**VKORC1L1 – vitamin-K-epoxide reductase (warfarin-sensitive), Equus caballus**

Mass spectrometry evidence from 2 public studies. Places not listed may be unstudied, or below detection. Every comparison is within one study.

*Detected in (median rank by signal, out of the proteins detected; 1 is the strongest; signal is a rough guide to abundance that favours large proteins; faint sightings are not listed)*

deep digital flexor tendon  #1900 of 3900 (1 study)
myofibroblasts  #2000 of 3200 (1 study)
common digital extensor tendon  #2300 of 3800 (1 study)
superficial digital flexor tendon  #3100 of 4600 (1 study)